PC P-18:0_20:3

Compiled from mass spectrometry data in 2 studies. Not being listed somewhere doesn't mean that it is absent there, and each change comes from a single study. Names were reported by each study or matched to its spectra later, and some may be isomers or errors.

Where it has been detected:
- subcutaneous adipose tissue (Homo sapiens) | 1 study
- visceral adipose tissue (Homo sapiens) | 1 study
- blood plasma (Mus musculus) | 1 study

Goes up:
- blood plasma of male C57BL/6 mice; high-fat diet for 10 weeks vs chow diet, both in adult mice: 2.8-fold (n=10)